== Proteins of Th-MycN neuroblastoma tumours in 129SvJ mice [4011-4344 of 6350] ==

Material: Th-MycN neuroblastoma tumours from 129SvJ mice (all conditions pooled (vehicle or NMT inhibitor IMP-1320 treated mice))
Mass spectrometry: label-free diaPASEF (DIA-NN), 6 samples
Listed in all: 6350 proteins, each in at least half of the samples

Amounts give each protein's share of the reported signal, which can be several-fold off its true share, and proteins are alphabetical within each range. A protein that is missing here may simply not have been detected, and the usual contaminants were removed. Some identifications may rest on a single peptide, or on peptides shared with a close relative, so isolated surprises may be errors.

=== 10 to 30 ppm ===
gene,name
Abcb7,"Iron-sulfur clusters transporter ABCB7, mitochondrial"
Abcf3,ATP-binding cassette sub-family F member 3
Abhd12,Lysophosphatidylserine lipase ABHD12
Abl2,Tyrosine-protein kinase ABL2
Actr5,Actin-related protein 5
Ahsp,Alpha-hemoglobin-stabilizing protein
Akap8l,A-kinase anchor protein 8-like
Akap9,A-kinase anchor protein 9
Akr1c6,Estradiol 17 beta-dehydrogenase 5
Alkbh3,Alpha-ketoglutarate-dependent dioxygenase alkB homolog 3
Alkbh8,tRNA (carboxymethyluridine(34)-5-O)-methyltransferase ALKBH8
Amy1,Alpha-amylase 1
Anpep,Aminopeptidase N
Anxa7,Annexin A7
Apaf1,Apoptotic protease-activating factor 1
Appl1,DCC-interacting protein 13-alpha
Arap1,"Arf-GAP with Rho-GAP domain, ANK repeat and PH domain-containing protein 1"
Arhgap17,Rho GTPase-activating protein 17
Arhgap35,Rho GTPase-activating protein 35
Arnt2,Aryl hydrocarbon receptor nuclear translocator 2
Arxes1/Arxes2,Adipocyte-related X-chromosome expressed sequence 1
Atp13a1,Endoplasmic reticulum transmembrane helix translocase
Bckdk,Branched-chain alpha-ketoacid dehydrogenase kinase
Bcl9,B-cell CLL/lymphoma 9 protein
Bicd2,Protein bicaudal D homolog 2
Bin2,Bridging integrator 2
Birc6,Dual E2 ubiquitin-conjugating enzyme/E3 ubiquitin-protein ligase BIRC6
Bmp2k,BMP-2-inducible protein kinase
Bpnt2,"Golgi-resident adenosine 3',5'-bisphosphate 3'-phosphatase"
Brd3,Bromodomain-containing protein 3
Bri3bp,BRI3-binding protein
Bsdc1,BSD domain-containing protein 1
Btbd8,BTB/POZ domain-containing protein 8
Caap1,Caspase activity and apoptosis inhibitor 1
Ccdc47,PAT complex subunit CCDC47
Cd200,OX-2 membrane glycoprotein
Cd74,H-2 class II histocompatibility antigen gamma chain
Cept1,Choline/ethanolaminephosphotransferase 1
Ces3a,Carboxylesterase 3A
Cfap410,Cilia- and flagella-associated protein 410
Chchd1,Small ribosomal subunit protein mS37
Chek1,Serine/threonine-protein kinase Chk1
Chrac1,Chromatin accessibility complex protein 1
Cilp,Cartilage intermediate layer protein 1
Cited1,Cbp/p300-interacting transactivator 1
Cnot1,CCR4-NOT transcription complex subunit 1
Cnot2,CCR4-NOT transcription complex subunit 2
Cnp,"2',3'-cyclic-nucleotide 3'-phosphodiesterase"
Cntn1,Contactin-1
Col5a1,Collagen alpha-1(V) chain
Crnkl1,Crooked neck-like protein 1
Crtap,Cartilage-associated protein
Cryzl2,Quinone oxidoreductase-like protein 2
Ctr9,RNA polymerase-associated protein CTR9 homolog
Custos,Protein CUSTOS
D2hgdh,"D-2-hydroxyglutarate dehydrogenase, mitochondrial"
Ddhd2,Triacylglycerol hydrolase DDHD2
Ddx28,Probable ATP-dependent RNA helicase DDX28
Ddx56,Probable ATP-dependent RNA helicase DDX56
Dgcr8,Microprocessor complex subunit DGCR8
Dido1,Death-inducer obliterator 1
Dip2a,Disco-interacting protein 2 homolog A
Dmd,Dystrophin
Dnaaf5,Dynein axonemal assembly factor 5
Dnajc10,DnaJ homolog subfamily C member 10
Dnajc21,DnaJ homolog subfamily C member 21
Dnm2,Dynamin-2
Drap1,Dr1-associated corepressor
Dtl,Denticleless protein homolog
Dxo,Decapping and exoribonuclease protein
Ebna1bp2,Probable rRNA-processing protein EBP2
Ebp,"3-beta-hydroxysteroid-Delta(8),Delta(7)-isomerase"
Edem3,ER degradation-enhancing alpha-mannosidase-like protein 3
Efemp1,EGF-containing fibulin-like extracellular matrix protein 1
Eif1a,Eukaryotic translation initiation factor 1A
Eif2ak4,eIF-2-alpha kinase GCN2
Eif2d,Eukaryotic translation initiation factor 2D
Eif4g3,Eukaryotic translation initiation factor 4 gamma 3
Emc4,ER membrane protein complex subunit 4
Enpp4,Bis(5'-adenosyl)-triphosphatase enpp4
Enpp5,Ectonucleotide pyrophosphatase/phosphodiesterase family member 5
Epb42,Protein 4.2
Eral1,"GTPase Era, mitochondrial"
Ess2,Splicing factor ESS-2 homolog
Etnk1,Ethanolamine kinase 1
Exog,"Nuclease EXOG, mitochondrial"
Exosc3,Exosome complex component RRP40
Fadd,FAS-associated death domain protein
Fads1,Acyl-CoA (8-3)-desaturase
Fads2,Acyl-CoA 6-desaturase
Faim,Fas apoptotic inhibitory molecule 1
Fam117b,Protein FAM117B
Fam120b,Constitutive coactivator of peroxisome proliferator-activated receptor gamma
Fiz1,Flt3-interacting zinc finger protein 1
Flot1,Flotillin-1
Fmod,Fibromodulin
Fnbp1,Formin-binding protein 1
Fut11,GDP-fucose protein O-fucosyltransferase 4
Galc,Galactocerebrosidase
Galt,Galactose-1-phosphate uridylyltransferase
Gbp1,Guanylate-binding protein 1
Gcc2,GRIP and coiled-coil domain-containing protein 2
Gga3,ADP-ribosylation factor-binding protein GGA3
Gins1,DNA replication complex GINS protein PSF1
Gk,Glycerol kinase
Gldc,"Glycine dehydrogenase (decarboxylating), mitochondrial"
Glmp,Glycosylated lysosomal membrane protein
Gmeb2,Glucocorticoid modulatory element-binding protein 2
Gnb2,Guanine nucleotide-binding protein G(I)/G(S)/G(T) subunit beta-2
Gng3,Guanine nucleotide-binding protein G(I)/G(S)/G(O) subunit gamma-3
Gopc,Golgi-associated PDZ and coiled-coil motif-containing protein
Gpsm3,G-protein-signaling modulator 3
Gse1,Genetic suppressor element 1
Gspt2,Eukaryotic peptide chain release factor GTP-binding subunit ERF3B
Gsta4,Glutathione S-transferase A4
Gstt1,Glutathione S-transferase theta-1
Gtf2h2,General transcription factor IIH subunit 2
H1-2,Histone H1.2
Hal,Histidine ammonia-lyase
Hck,Tyrosine-protein kinase HCK
Hoxc4,Homeobox protein Hox-C4
Hoxc8,Homeobox protein Hox-C8
Hpgds,Hematopoietic prostaglandin D synthase
Hs1bp3,HCLS1-binding protein 3
Hspb7,Heat shock protein beta-7
Ifi205a,Interferon-activable protein 205-A
Ifi44l,Interferon-induced protein 44-like
Igfbp2,Insulin-like growth factor-binding protein 2
Igsf21,Immunoglobulin superfamily member 21
Ilk,Scaffold protein ILK
Ints12,Integrator complex subunit 12
Ints7,Integrator complex subunit 7
Ipo9,Importin-9
Isg20l2,Interferon-stimulated 20 kDa exonuclease-like 2
Isoc2a,Isochorismatase domain-containing protein 2A
Itsn2,Intersectin-2
Jun,Transcription factor Jun
Kbtbd4,Kelch repeat and BTB domain-containing protein 4
Kctd5,BTB/POZ domain-containing protein KCTD5
Khk,Ketohexokinase
Kif1b,Kinesin-like protein KIF1B
Kif20a,Kinesin-like protein KIF20A
Kif3a,Kinesin-like protein KIF3A
Krr1,KRR1 small subunit processome component homolog
Krtcap2,Dolichyl-diphosphooligosaccharide--protein glycosyltransferase subunit KCP2
Lbr,Delta(14)-sterol reductase LBR
Lemd3,Inner nuclear membrane protein Man1
Lias,"Lipoyl synthase, mitochondrial"
Lsm11,U7 snRNA-associated Sm-like protein LSm11
Ltbp4,Latent-transforming growth factor beta-binding protein 4
Lyrm2,LYR motif-containing protein 2
Lyve1,Lymphatic vessel endothelial hyaluronic acid receptor 1
Masp1,Mannan-binding lectin serine protease 1
Masp2,Mannan-binding lectin serine protease 2
Mat1a,S-adenosylmethionine synthase isoform type-1
Mbl2,Mannose-binding protein C
Mblac1,Metallo-beta-lactamase domain-containing protein 1
Me3,"NADP-dependent malic enzyme, mitochondrial"
Med1,Mediator of RNA polymerase II transcription subunit 1
Med18,Mediator of RNA polymerase II transcription subunit 18
Med20,Mediator of RNA polymerase II transcription subunit 20
Med29,Mediator of RNA polymerase II transcription subunit 29
Mef2d,Myocyte-specific enhancer factor 2D
Men1,Menin
Mettl22,Methyltransferase-like protein 22
Mettl6,tRNA N(3)-cytidine methyltransferase METTL6
Mex3b,RNA-binding protein MEX3B
Mex3d,RNA-binding protein MEX3D
Mff,Mitochondrial fission factor
Mgll,Monoglyceride lipase
Mkln1,Muskelin
Mkrn1,E3 ubiquitin-protein ligase makorin-1
Mlf2,Myeloid leukemia factor 2
Mmrn2,Multimerin-2
Morc3,MORC family CW-type zinc finger protein 3
Mphosph6,M-phase phosphoprotein 6
Mprip,Myosin phosphatase Rho-interacting protein
Mrm1,"rRNA methyltransferase 1, mitochondrial"
Mrps18c,Small ribosomal subunit protein bS18m
Msh4,MutS protein homolog 4
mt-Nd2,NADH-ubiquinone oxidoreductase chain 2
Mtnd5,NADH-ubiquinone oxidoreductase chain 5
Myof,Myoferlin
Myt1,Myelin transcription factor 1
Mzt2,Mitotic-spindle organizing protein 2
Ncam2,Neural cell adhesion molecule 2
Ncf2,Neutrophil cytosol factor 2
Ncln,BOS complex subunit NCLN
Ncor1,Nuclear receptor corepressor 1
Ncor2,Nuclear receptor corepressor 2
Ndor1,NADPH-dependent diflavin oxidoreductase 1
Ndufaf5,"Arginine-hydroxylase NDUFAF5, mitochondrial"
Nell2,Protein kinase C-binding protein NELL2
Npepl1,Probable aminopeptidase NPEPL1
Npy,Pro-neuropeptide Y
Nsmce2,E3 SUMO-protein ligase NSE2
Nsun4,5-cytosine rRNA methyltransferase NSUN4
Nup133,Nuclear pore complex protein Nup133
Nup155,Nuclear pore complex protein Nup155
Nvl,Nuclear valosin-containing protein-like
Ociad1,OCIA domain-containing protein 1
Ocrl,Inositol polyphosphate 5-phosphatase OCRL
Osbpl2,Oxysterol-binding protein-related protein 2
P18524,Ig heavy chain V region RF
Pabir1,P2R1A-PPP2R2A-interacting phosphatase regulator 1
Palmd,Palmdelphin
Parn,Poly(A)-specific ribonuclease PARN
Parva,Alpha-parvin
Pbx1,Pre-B-cell leukemia transcription factor 1
Pbx3,Pre-B-cell leukemia transcription factor 3
Pcyt1a,Choline-phosphate cytidylyltransferase A
Pet117,"Protein PET117 homolog, mitochondrial"
Pex14,Peroxisomal membrane protein PEX14
Pf4,Platelet factor 4
Phf2,Lysine-specific demethylase PHF2
Phldb1,Pleckstrin homology-like domain family B member 1
Plcb1,"1-phosphatidylinositol 4,5-bisphosphate phosphodiesterase beta-1"
Plekhf1,Pleckstrin homology domain-containing family F member 1
Plin1,Perilipin-1
Pmf1,Polyamine-modulated factor 1
Polr3k,DNA-directed RNA polymerase III subunit RPC10
Pon3,Serum paraoxonase/lactonase 3
Ppil3,Peptidyl-prolyl cis-trans isomerase-like 3
Ppp1r1a,Protein phosphatase 1 regulatory subunit 1A
Ppp1r35,Protein phosphatase 1 regulatory subunit 35
Ppp2r5e,Serine/threonine-protein phosphatase 2A 56 kDa regulatory subunit epsilon isoform
Prg2,Bone marrow proteoglycan
Prkag1,5'-AMP-activated protein kinase subunit gamma-1
Procr,Endothelial protein C receptor
Prpf18,Pre-mRNA-splicing factor 18
Pum2,Pumilio homolog 2
Pyroxd1,Pyridine nucleotide-disulfide oxidoreductase domain-containing protein 1
Q8BGC1,UPF0489 protein C5orf22 homolog
Rab28,Ras-related protein Rab-28
Rab34,Ras-related protein Rab-34
Rad50,DNA repair protein RAD50
Rbm15,RNA-binding protein 15
Rbm27,RNA-binding protein 27
Rbm34,RNA-binding protein 34
Rcor2,REST corepressor 2
Rcor3,REST corepressor 3
Rfc3,Replication factor C subunit 3
Rftn1,Raftlin
Rgs3,Regulator of G-protein signaling 3
Rp2,Protein XRP2
Rpp14,Ribonuclease P protein subunit p14
Rprd1a,Regulation of nuclear pre-mRNA domain-containing protein 1A
Rprd2,Regulation of nuclear pre-mRNA domain-containing protein 2
Rps19bp1,Active regulator of SIRT1
Rrp7a,Ribosomal RNA-processing protein 7 homolog A
Rrp9,U3 small nucleolar RNA-interacting protein 2
Rtl1,Retrotransposon-like protein 1
Sacm1l,Phosphatidylinositol-3-phosphatase SAC1
Samd4b,Protein Smaug homolog 2
Sardh,"Sarcosine dehydrogenase, mitochondrial"
Sccpdh,Saccharopine dehydrogenase-like oxidoreductase
Sdad1,Protein SDA1 homolog
Sec61a2,Protein transport protein Sec61 subunit alpha isoform 2
Setd1a,Histone-lysine N-methyltransferase SETD1A
Sh2b1,SH2B adapter protein 1
Sh3bp4,SH3 domain-binding protein 4
Sirt2,NAD-dependent protein deacetylase sirtuin-2
Skic3,Superkiller complex protein 3
Slc38a1,Sodium-coupled neutral amino acid symporter 1
Slc7a14,Solute carrier family 7 member 14
Slc7a6os,Probable RNA polymerase II nuclear localization protein SLC7A6OS
Smurf2,E3 ubiquitin-protein ligase SMURF2
Smyd2,N-lysine methyltransferase SMYD2
Snf8,Vacuolar-sorting protein SNF8
Snx15,Sorting nexin-15
Snx4,Sorting nexin-4
Spen,Msx2-interacting protein
Sphk2,Sphingosine kinase 2
Srfbp1,Serum response factor-binding protein 1
Srpra,Signal recognition particle receptor subunit alpha
Srsf4,Serine/arginine-rich splicing factor 4
Ssbp3,Single-stranded DNA-binding protein 3
Stambp,STAM-binding protein
Stau2,Double-stranded RNA-binding protein Staufen homolog 2
Stx1b,Syntaxin-1B
Swap70,Switch-associated protein 70
Syk,Tyrosine-protein kinase SYK
Syngr2,Synaptogyrin-2
Synm,Synemin
Taf9,Transcription initiation factor TFIID subunit 9
Tbc1d22a,TBC1 domain family member 22A
Tcf25,Ribosome quality control complex subunit TCF25
Tfb1m,"Dimethyladenosine transferase 1, mitochondrial"
Tfip11,Tuftelin-interacting protein 11
Tma16,Translation machinery-associated protein 16
Tmed5,Transmembrane emp24 domain-containing protein 5
Tmem205,Transmembrane protein 205
Tmx2,Thioredoxin-related transmembrane protein 2
Tradd,Tumor necrosis factor receptor type 1-associated DEATH domain protein
Trip4,Activating signal cointegrator 1
Trmt11,tRNA (guanine(10)-N(2))-methyltransferase TRMT11
Trmu,Mitochondrial tRNA-specific 2-thiouridylase 1
Tyw3,tRNA wybutosine-synthesizing protein 3 homolog
Ubac1,Ubiquitin-associated domain-containing protein 1
Ube2h,Ubiquitin-conjugating enzyme E2 H
Ubr1,E3 ubiquitin-protein ligase UBR1
Ucp1,Mitochondrial brown fat uncoupling protein 1
Uhrf2,E3 ubiquitin-protein ligase UHRF2
Upp1,Uridine phosphorylase 1
Uqcc1,Ubiquinol-cytochrome c reductase complex assembly factor 1
Urm1,Ubiquitin-related modifier 1
Utp15,U3 small nucleolar RNA-associated protein 15 homolog
Uvrag,UV radiation resistance-associated protein
Vamp7,Vesicle-associated membrane protein 7
Vps11,Vacuolar protein sorting-associated protein 11 homolog
Vps13c,Intermembrane lipid transfer protein VPS13C
Vps36,Vacuolar protein-sorting-associated protein 36
Wdr13,WD repeat-containing protein 13
Wdr3,WD repeat-containing protein 3
Wdr46,WD repeat-containing protein 46
Wdr76,WD repeat-containing protein 76
Wipf2,WAS/WASL-interacting protein family member 2
Ykt6,Synaptobrevin homolog YKT6
Ythdf1,YTH domain-containing family protein 1
Zc3h10,Zinc finger CCCH domain-containing protein 10
Zc3hav1,Zinc finger CCCH-type antiviral protein 1
Zcchc3,Zinc finger CCHC domain-containing protein 3
Zdbf2,DBF4-type zinc finger-containing protein 2 homolog
Zfyve16,Zinc finger FYVE domain-containing protein 16
Zmat3,Zinc finger matrin-type protein 3
Zmym4,Zinc finger MYM-type protein 4
Znf143,Zinc finger protein 143
Znf22,Zinc finger protein 22
Znf24,Zinc finger protein 24
Znf277,Zinc finger protein 277
Znf629,Zinc finger protein 629
Znf787,Zinc finger protein 787
Znhit3,Zinc finger HIT domain-containing protein 3
Zyg11b,Protein zyg-11 homolog B